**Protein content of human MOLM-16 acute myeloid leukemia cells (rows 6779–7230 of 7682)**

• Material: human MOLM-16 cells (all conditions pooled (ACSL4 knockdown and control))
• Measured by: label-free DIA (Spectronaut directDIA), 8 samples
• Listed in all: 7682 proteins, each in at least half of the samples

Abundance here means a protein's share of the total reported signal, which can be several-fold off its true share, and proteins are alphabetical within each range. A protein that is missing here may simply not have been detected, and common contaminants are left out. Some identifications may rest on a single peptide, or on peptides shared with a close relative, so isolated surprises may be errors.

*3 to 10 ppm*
gene,protein
AMOTL1,Angiomotin-like protein 1
ANXA6,Annexin A6
ARHGAP6,Rho GTPase-activating protein 6
ATF6,Cyclic AMP-dependent transcription factor ATF-6 alpha
BLTP3B,Bridge-like lipid transfer protein family member 3B
CDC42SE2,CDC42 small effector protein 2
CLN3,Battenin
GSTCD,Glutathione S-transferase C-terminal domain-containing protein
HVCN1,Voltage-gated hydrogen channel 1
ITPRIP,"Inositol 1,4,5-trisphosphate receptor-interacting protein"
KLHL21,Kelch-like protein 21
MASTL,Serine/threonine-protein kinase greatwall
NCOA4,Nuclear receptor coactivator 4
NDUFAF6,"NADH dehydrogenase (ubiquinone) complex I, assembly factor 6"
NLRP2,"NACHT, LRR and PYD domains-containing protein 2"
NRDE2,Nuclear exosome regulator NRDE2
PCGF6,Polycomb group RING finger protein 6
RAB29,Ras-related protein Rab-7L1
RBFA,"Putative ribosome-binding factor A, mitochondrial"
RIPOR2,Rho family-interacting cell polarization regulator 2
SENP6,Sentrin-specific protease 6
SEPSECS,O-phosphoseryl-tRNA(Sec) selenium transferase
SLC20A2,Sodium-dependent phosphate transporter 2
SLC35E2B,Solute carrier family 35 member E2B
SLC38A9,Neutral amino acid transporter 9
SNAP47,Synaptosomal-associated protein 47
SPECC1L,Cytospin-A
SUCNR1,Succinate receptor 1
TBCK,TBC domain-containing protein kinase-like protein
TCTN3,Tectonic-3
TEPSIN,AP-4 complex accessory subunit Tepsin
TTC33,Tetratricopeptide repeat protein 33
UBXN2A,UBX domain-containing protein 2A
UGCG,Ceramide glucosyltransferase
WDR46,WD repeat-containing protein 46
WIPF2,WAS/WASL-interacting protein family member 2
ZNF511,Zinc finger protein 511

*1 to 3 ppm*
gene_name,description
ABLIM3,Actin-binding LIM protein 3
ABRAXAS1,BRCA1-A complex subunit Abraxas 1
ACBD5,Acyl-CoA-binding domain-containing protein 5
ACE2,Angiotensin-converting enzyme 2
ACOX3,Peroxisomal acyl-coenzyme A oxidase 3
ADAM15,Disintegrin and metalloproteinase domain-containing protein 15
ADAM28,Disintegrin and metalloproteinase domain-containing protein 28
ADAM9,Disintegrin and metalloproteinase domain-containing protein 9
ADCK5,Uncharacterized aarF domain-containing protein kinase 5
ADCY7,Adenylate cyclase type 7
ADGRE5,Adhesion G protein-coupled receptor E5
AIG1,Androgen-induced gene 1 protein
ALG12,"Dol-P-Man:Man(7)GlcNAc(2)-PP-Dol alpha-1,6-mannosyltransferase"
AMER1,APC membrane recruitment protein 1
ANKIB1,Ankyrin repeat and IBR domain-containing protein 1
ANKRD44,Serine/threonine-protein phosphatase 6 regulatory ankyrin repeat subunit B
AP5S1,AP-5 complex subunit sigma-1
APBA2,Amyloid-beta A4 precursor protein-binding family A member 2
APOBEC3D,DNA dC->dU-editing enzyme APOBEC-3D
ARHGAP21,Rho GTPase-activating protein 21
ARHGAP25,Rho GTPase-activating protein 25
ARHGAP27,Rho GTPase-activating protein 27
ARHGAP5,Rho GTPase-activating protein 5
ARK2N,Protein ARK2N
ASB1,Ankyrin repeat and SOCS box protein 1
ATN1,Atrophin-1
ATXN7L2,Ataxin-7-like protein 2
B3GNTL1,Queuosine-tRNA galactosyltransferase
BAHCC1,BAH and coiled-coil domain-containing protein 1
BCAR1,Breast cancer anti-estrogen resistance protein 1
BCOR,BCL-6 corepressor
BLOC1S4,Biogenesis of lysosome-related organelles complex 1 subunit 4
BMX,Cytoplasmic tyrosine-protein kinase BMX
BORCS6,BLOC-1-related complex subunit 6
BRF2,Transcription factor IIIB 50 kDa subunit
C16orf87,UPF0547 protein C16orf87
C3,Complement C3
C5orf24,UPF0461 protein C5orf24
CAND2,Cullin-associated NEDD8-dissociated protein 2
CCDC18,Coiled-coil domain-containing protein 18
CCDC28B,Coiled-coil domain-containing protein 28B
CCDC91,Coiled-coil domain-containing protein 91
CCNQ,Cyclin-Q
CDC42BPG,Serine/threonine-protein kinase MRCK gamma
CDCA3,Cell division cycle-associated protein 3
CDHR1,Cadherin-related family member 1
CDIN1,CDAN1-interacting nuclease 1
CEBPZOS,Protein CEBPZOS
CENPA,Histone H3-like centromeric protein A
CENPL,Centromere protein L
CENPQ,Centromere protein Q
CEP250,Centrosome-associated protein CEP250
CEP97,Centrosomal protein of 97 kDa
CERS6,Ceramide synthase 6
CFAP36,Cilia- and flagella-associated protein 36
CFAP410,Cilia- and flagella-associated protein 410
CFAP97,Cilia- and flagella-associated protein 97
CHD6,Chromodomain-helicase-DNA-binding protein 6
CHPF,Chondroitin sulfate synthase 2
CLDND1,Claudin domain-containing protein 1
CLYBL,"Citramalyl-CoA lyase, mitochondrial"
CNNM4,Metal transporter CNNM4
CNST,Consortin
COP1,E3 ubiquitin-protein ligase COP1
COQ10B,"Coenzyme Q-binding protein COQ10 homolog B, mitochondrial"
COQ9,"Ubiquinone biosynthesis protein COQ9, mitochondrial"
COX18,"Cytochrome c oxidase assembly protein COX18, mitochondrial"
CRACD,Capping protein-inhibiting regulator of actin dynamics
CREBBP,CREB-binding protein
CRELD2,Protein disulfide isomerase CRELD2
CRIP1,Cysteine-rich protein 1
CRPPA,D-ribitol-5-phosphate cytidylyltransferase
CRTC2,CREB-regulated transcription coactivator 2
DAB2,Disabled homolog 2
DAG1,Dystroglycan 1
DAP,Death-associated protein 1
DEPDC5,GATOR1 complex protein DEPDC5
DHRS9,Dehydrogenase/reductase SDR family member 9
DHX32,Putative pre-mRNA-splicing factor ATP-dependent RNA helicase DHX32
DISC1,Disrupted in schizophrenia 1 protein
DMXL1,DmX-like protein 1
DNAJB14,DnaJ homolog subfamily B member 14
DNAJC25,DnaJ homolog subfamily C member 25
DOHH,Deoxyhypusine hydroxylase
DPH7,Diphthine methyltransferase
DRC3,Dynein regulatory complex subunit 3
DYNC2I1,Cytoplasmic dynein 2 intermediate chain 1
DYNC2LI1,Cytoplasmic dynein 2 light intermediate chain 1
E4F1,Transcription factor E4F1
ECT2,Protein ECT2
EFCAB6,EF-hand calcium-binding domain-containing protein 6
EGFL7,Epidermal growth factor-like protein 7
EHBP1,EH domain-binding protein 1
EHD2,EH domain-containing protein 2
EIF2AK1,Eukaryotic translation initiation factor 2-alpha kinase 1
ENDOD1,Endonuclease domain-containing 1 protein
ENSEMBL:ENSBTAP00000018574,taurus) 55 kDa protein
EPB41L4B,Band 4.1-like protein 4B
EPG5,Ectopic P granules protein 5 homolog
EPN2,Epsin-2
ERCC4,DNA repair endonuclease XPF
ESCO2,N-acetyltransferase ESCO2
ESPL1,Separin
ETV3,ETS translocation variant 3
FAM136A,Protein FAM136A
FAM210B,"Protein FAM210B, mitochondrial"
FBH1,F-box DNA helicase 1
FBXO38,F-box only protein 38
FBXO9,F-box only protein 9
FCHSD2,F-BAR and double SH3 domains protein 2
FCSK,L-fucose kinase
FER,Tyrosine-protein kinase Fer
FERMT2,Fermitin family homolog 2
FERRY3,Ferry endosomal RAB5 effector complex subunit 3
FHL3,Four and a half LIM domains protein 3
FIRRM,FIGNL1-interacting regulator of recombination and mitosis
FOXP4,Forkhead box protein P4
FUNDC1,FUN14 domain-containing protein 1
FXN,"Frataxin, mitochondrial"
GABPB1,GA-binding protein subunit beta-1
GALNT10,Polypeptide N-acetylgalactosaminyltransferase 10
GALNT5,Polypeptide N-acetylgalactosaminyltransferase 5
GAS7,Growth arrest-specific protein 7
GBP5,Guanylate-binding protein 5
GEMIN8,Gem-associated protein 8
GFER,FAD-linked sulfhydryl oxidase ALR
GGACT,Gamma-glutamylaminecyclotransferase
GIGYF1,GRB10-interacting GYF protein 1
GLCCI1,Glucocorticoid-induced transcript 1 protein
GLIPR2,Golgi-associated plant pathogenesis-related protein 1
GLRB,Glycine receptor subunit beta
GLRX2,"Glutaredoxin-2, mitochondrial"
GNA15,Guanine nucleotide-binding protein subunit alpha-15
GNPTAB,N-acetylglucosamine-1-phosphotransferase subunits alpha/beta
GOLM2,Protein GOLM2
GON7,EKC/KEOPS complex subunit GON7
GPANK1,G patch domain and ankyrin repeat-containing protein 1
GPKOW,G-patch domain and KOW motifs-containing protein
GPSM1,G-protein-signaling modulator 1
GREB1,Protein GREB1
GRK3,G protein-coupled receptor kinase 3
GRPEL2,"GrpE protein homolog 2, mitochondrial"
GTF3A,Transcription factor IIIA
GTF3C6,General transcription factor 3C polypeptide 6
HASPIN,Serine/threonine-protein kinase haspin
HEATR4,HEAT repeat-containing protein 4
HECA,Headcase protein homolog
HEPH,Hephaestin
HEXD,Hexosaminidase D
HIC2,Hypermethylated in cancer 2 protein
HIP1R,Huntingtin-interacting protein 1-related protein
HOMER3,Homer protein homolog 3
HSPA12B,Heat shock 70 kDa protein 12B
HYPK,Huntingtin-interacting protein K
ICAM3,Intercellular adhesion molecule 3
ICAM5,Intercellular adhesion molecule 5
ICE1,Little elongation complex subunit 1
IFI30,Gamma-interferon-inducible lysosomal thiol reductase
IFRD1,Interferon-related developmental regulator 1
IFT172,Intraflagellar transport protein 172 homolog
IGF1R,Insulin-like growth factor 1 receptor
IGHE,Immunoglobulin heavy constant epsilon
IL2RG,Cytokine receptor common subunit gamma
IPMK,Inositol polyphosphate multikinase
ISG20L2,Interferon-stimulated 20 kDa exonuclease-like 2
ITFG1,T-cell immunomodulatory protein
ITGA6,Integrin alpha-6
ITM2B,Integral membrane protein 2B
ITPKC,Inositol-trisphosphate 3-kinase C
JADE1,Protein Jade-1
JADE2,E3 ubiquitin-protein ligase Jade-2
JMJD4,2-oxoglutarate and iron-dependent oxygenase JMJD4
JUP,Junction plakoglobin
KCMF1,E3 ubiquitin-protein ligase KCMF1
KCTD21,BTB/POZ domain-containing protein KCTD21
KIAA0586,Protein TALPID3
KIF18B,Kinesin-like protein KIF18B
KLHL36,Kelch-like protein 36
KLHL42,Kelch-like protein 42
KNL1,Outer kinetochore KNL1 complex subunit KNL1
LCMT2,tRNA wybutosine-synthesizing protein 4
LIN9,Protein lin-9 homolog
LLPH,Protein LLP homolog
LPGAT1,Acyl-CoA:lysophosphatidylglycerol acyltransferase 1
LRRC14,Leucine-rich repeat-containing protein 14
LRRC71,Leucine-rich repeat-containing protein 71
MACC1,Metastasis-associated in colon cancer protein 1
MAF1,Repressor of RNA polymerase III transcription MAF1 homolog
MAPKAPK5,MAP kinase-activated protein kinase 5
MARCHF6,E3 ubiquitin-protein ligase MARCHF6
MCRIP2,MAPK regulated corepressor interacting protein 2
MEGF8,Multiple epidermal growth factor-like domains protein 8
METTL26,Methyltransferase-like 26
MFI,Protein MFI
MFSD14B,Hippocampus abundant transcript-like protein 1
MGAT5,"Alpha-1,6-mannosylglycoprotein 6-beta-N-acetylglucosaminyltransferase A"
MICAL1,[F-actin]-monooxygenase MICAL1
MIS12,Protein MIS12 homolog
MMS22L,Protein MMS22-like
MNT,Max-binding protein MNT
MOCS2,Molybdopterin synthase catalytic subunit
MRNIP,MRN complex-interacting protein
MROH1,Maestro heat-like repeat-containing protein family member 1
MSL3,MSL complex subunit 3
MSMO1,Methylsterol monooxygenase 1
MTERF4,"Transcription termination factor 4, mitochondrial"
MTRF1L,"Peptide chain release factor 1-like, mitochondrial"
N4BP2,NEDD4-binding protein 2
NAGPA,N-acetylglucosamine-1-phosphodiester alpha-N-acetylglucosaminidase
NDRG1,Protein NDRG1
NEIL3,Endonuclease 8-like 3
NEK2,Serine/threonine-protein kinase Nek2
NEK4,Serine/threonine-protein kinase Nek4
NET1,Neuroepithelial cell-transforming gene 1 protein
NEU3,Sialidase-3
NEURL4,Neuralized-like protein 4
NFAM1,NFAT activation molecule 1
NFKBIE,NF-kappa-B inhibitor epsilon
NFXL1,NF-X1-type zinc finger protein NFXL1
NHERF2,Na(+)/H(+) exchange regulatory cofactor NHE-RF2
NOTCH1,Neurogenic locus notch homolog protein 1
NR2F6,Nuclear receptor subfamily 2 group F member 6
NR3C1,Glucocorticoid receptor
NSD1,"Histone-lysine N-methyltransferase, H3 lysine-36 specific"
NXT1,NTF2-related export protein 1
ODF2,Outer dense fiber protein 2
OSGIN2,Oxidative stress-induced growth inhibitor 2
PANK1,Pantothenate kinase 1
PARD3,Partitioning defective 3 homolog
PCGF5,Polycomb group RING finger protein 5
PEAR1,Platelet endothelial aggregation receptor 1
PEX19,Peroxisomal biogenesis factor 19
PEX26,Peroxisome assembly protein 26
PEX6,Peroxisomal ATPase PEX6
PHF12,PHD finger protein 12
PHLDB3,Pleckstrin homology-like domain family B member 3
PI4K2B,Phosphatidylinositol 4-kinase type 2-beta
PIK3AP1,Phosphoinositide 3-kinase adapter protein 1
PKP4,Plakophilin-4
PLEKHB2,Pleckstrin homology domain-containing family B member 2
PLXNB2,Plexin-B2
POLR2I,DNA-directed RNA polymerase II subunit RPB9
POLR2J/POLR2J2/POLR2J3,DNA-directed RNA polymerase II subunit RPB11-a
PON1,Serum paraoxonase/arylesterase 1
PPM1L,Protein phosphatase 1L
PPP1R35,Protein phosphatase 1 regulatory subunit 35
PPP3R1,Calcineurin subunit B type 1
PPRC1,Peroxisome proliferator-activated receptor gamma coactivator-related protein 1
PRKX,cAMP-dependent protein kinase catalytic subunit PRKX
PROSER2,Proline and serine-rich protein 2
PSMC3IP,Homologous-pairing protein 2 homolog
PTPN18,Tyrosine-protein phosphatase non-receptor type 18
PTPRJ,Receptor-type tyrosine-protein phosphatase eta
PTPRS,Receptor-type tyrosine-protein phosphatase S
R3HDM4,R3H domain-containing protein 4
RAB3IL1,Guanine nucleotide exchange factor for Rab-3A
RAD54L,DNA repair and recombination protein RAD54-like
RALGAPA1,Ral GTPase-activating protein subunit alpha-1
RALGAPA2,Ral GTPase-activating protein subunit alpha-2
RASAL2,Ras GTPase-activating protein nGAP
RCBTB1,RCC1 and BTB domain-containing protein 1
RCBTB2,RCC1 and BTB domain-containing protein 2
RCHY1,RING finger and CHY zinc finger domain-containing protein 1
RELN,Reelin
RFXANK,DNA-binding protein RFXANK
RILPL1,RILP-like protein 1
RIN1,Ras and Rab interactor 1
RIPK3,Receptor-interacting serine/threonine-protein kinase 3
RMDN2,Regulator of microtubule dynamics protein 2
RMI1,RecQ-mediated genome instability protein 1
RNFT1,E3 ubiquitin-protein ligase RNFT1
RNPC3,RNA-binding region-containing protein 3
RP9,Retinitis pigmentosa 9 protein
RPGR,X-linked retinitis pigmentosa GTPase regulator
RPP25,Ribonuclease P protein subunit p25
RPUSD4,"Pseudouridylate synthase RPUSD4, mitochondrial"
RUBCN,Run domain Beclin-1-interacting and cysteine-rich domain-containing protein
RUBCNL,Protein associated with UVRAG as autophagy enhancer
RWDD3,RWD domain-containing protein 3
SARAF,Store-operated calcium entry-associated regulatory factor
SCYL3,Protein-associating with the carboxyl-terminal domain of ezrin
SDHAF2,"Succinate dehydrogenase assembly factor 2, mitochondrial"
SECISBP2L,Selenocysteine insertion sequence-binding protein 2-like
SEMA4B,Semaphorin-4B
SENP2,Sentrin-specific protease 2
SENP5,Sentrin-specific protease 5
SENP7,Sentrin-specific protease 7
SH2B1,SH2B adapter protein 1
SH2D3C,SH2 domain-containing protein 3C
SH3KBP1,SH3 domain-containing kinase-binding protein 1
SHPRH,E3 ubiquitin-protein ligase SHPRH
SIDT2,SID1 transmembrane family member 2
SIPA1L3,Signal-induced proliferation-associated 1-like protein 3
SKA3,Spindle and kinetochore-associated protein 3
SLC16A7,Monocarboxylate transporter 2
SLC17A5,Sialin
SLC20A1,Sodium-dependent phosphate transporter 1
SLC25A25,Mitochondrial adenyl nucleotide antiporter SLC25A25
SLC25A37,Mitoferrin-1
SLC25A38,Mitochondrial glycine transporter
SLC25A44,Solute carrier family 25 member 44
SLC25A53,Solute carrier family 25 member 53
SLC29A3,Equilibrative nucleoside transporter 3
SLC2A10,"Solute carrier family 2, facilitated glucose transporter member 10"
SLC35A1,CMP-sialic acid transporter
SLC35B4,Nucleotide sugar transporter SLC35B4
SLC41A3,Solute carrier family 41 member 3
SLC4A7,Sodium bicarbonate cotransporter 3
SLC66A2,Solute carrier family 66 member 2
SLCO4A1,Solute carrier organic anion transporter family member 4A1
SMIM26,Small integral membrane protein 26
SNAPC1,snRNA-activating protein complex subunit 1
SNRK,SNF-related serine/threonine-protein kinase
SNX11,Sorting nexin-11
SNX19,Sorting nexin-19
SORBS1,Sorbin and SH3 domain-containing protein 1
SP110,Sp110 nuclear body protein
SPATS2L,SPATS2-like protein
SPHK2,Sphingosine kinase 2
SPNS2,Sphingosine-1-phosphate transporter SPNS2
SRC,Proto-oncogene tyrosine-protein kinase Src
SREBF2,Sterol regulatory element-binding protein 2
SSNA1,Microtubule nucleation factor SSNA1
ST3GAL2,"CMP-N-acetylneuraminate-beta-galactosamide-alpha-2,3-sialyltransferase 2"
STARD8,StAR-related lipid transfer protein 8
STIM2,Stromal interaction molecule 2
STK32C,Serine/threonine-protein kinase 32C
STXBP4,Syntaxin-binding protein 4
STXBP6,Syntaxin-binding protein 6
SUMO2,Small ubiquitin-related modifier 2
SURF6,Surfeit locus protein 6
SYNE1,Nesprin-1
SYTL4,Synaptotagmin-like protein 4
TADA2A,Transcriptional adapter 2-alpha
TAFAZZIN,Tafazzin
TAPT1,Transmembrane anterior posterior transformation protein 1 homolog
TATDN3,Deoxyribonuclease TATDN3
TBC1D9,TBC1 domain family member 9
TCF3,Transcription factor E2-alpha
TEAD1,Transcriptional enhancer factor TEF-1
TEC,Tyrosine-protein kinase Tec
TERF1,Telomeric repeat-binding factor 1
TFAP4,Transcription factor AP-4
TFDP2,Transcription factor Dp-2
TFPI,Tissue factor pathway inhibitor
TGFBR1,TGF-beta receptor type-1
TIGAR,"Fructose-2,6-bisphosphatase TIGAR"
TIMM8A,Mitochondrial import inner membrane translocase subunit Tim8 A
TIPIN,TIMELESS-interacting protein
TKTL1,Transketolase-like protein 1
TLE7,Transducin-like enhancer protein 7
TMCO4,Transmembrane and coiled-coil domain-containing protein 4
TMEM102,Transmembrane protein 102
TMEM131L,Transmembrane protein 131-like
TMEM168,Transmembrane protein 168
TMEM242,Transmembrane protein 242
TMEM269,Transmembrane protein 269
TNRC6B,Trinucleotide repeat-containing gene 6B protein
TOM1L2,TOM1-like protein 2
TOP1MT,"DNA topoisomerase I, mitochondrial"
TPCN1,Two pore channel protein 1
TRAPPC14,Trafficking protein particle complex subunit 14
TRAPPC6A,Trafficking protein particle complex subunit 6A
TRDMT1,tRNA (cytosine(38)-C(5))-methyltransferase
TREX1,Three-prime repair exonuclease 1
TRIM13,E3 ubiquitin-protein ligase TRIM13
TRIM38,E3 ubiquitin-protein ligase TRIM38
TRIP6,Thyroid receptor-interacting protein 6
TRMT10A,tRNA methyltransferase 10 homolog A
TRMT2B,tRNA (uracil-5-)-methyltransferase homolog B
TRNAU1AP,tRNA selenocysteine 1-associated protein 1
TROAP,Tastin
TSC2,Tuberin
TTC3,E3 ubiquitin-protein ligase TTC3
TYMP,Thymidine phosphorylase
UBA52,Ubiquitin-ribosomal protein eL40 fusion protein
UHMK1,Serine/threonine-protein kinase Kist
UNC13B,Protein unc-13 homolog B
USP20,Ubiquitin carboxyl-terminal hydrolase 20
USP30,Ubiquitin carboxyl-terminal hydrolase 30
USP38,Ubiquitin carboxyl-terminal hydrolase 38
USP42,Ubiquitin carboxyl-terminal hydrolase 42
USP6NL,USP6 N-terminal-like protein
VCPKMT,Protein N-lysine methyltransferase METTL21D
WASH6P,WAS protein family homolog 6
WDR24,GATOR2 complex protein WDR24
WDSUB1,"WD repeat, SAM and U-box domain-containing protein 1"
WNK4,Serine/threonine-protein kinase WNK4
WWC2,Protein WWC2
YAF2,YY1-associated factor 2
YIF1A,Protein YIF1A
ZBTB1,Zinc finger and BTB domain-containing protein 1
ZBTB11,Zinc finger and BTB domain-containing protein 11
ZBTB34,Zinc finger and BTB domain-containing protein 34
ZBTB45,Zinc finger and BTB domain-containing protein 45
ZKSCAN3,Zinc finger protein with KRAB and SCAN domains 3
ZKSCAN8,Zinc finger protein with KRAB and SCAN domains 8
ZMAT5,Zinc finger matrin-type protein 5
ZNF106,Zinc finger protein 106
ZNF107,Zinc finger protein 107
ZNF121,Zinc finger protein 121
ZNF143,Zinc finger protein 143
ZNF302,Zinc finger protein 302
ZNF407,Zinc finger protein 407
ZNF544,Zinc finger protein 544
ZNF551,Zinc finger protein 551
ZNF644,Zinc finger protein 644
ZNF680,Zinc finger protein 680
ZNF692,Zinc finger protein 692
ZNF766,Zinc finger protein 766
ZNF776,Zinc finger protein 776
ZNF791,Zinc finger protein 791
ZNF814,Zinc finger protein 814
ZNF829,Zinc finger protein 829
ZSCAN26,Zinc finger and SCAN domain-containing protein 26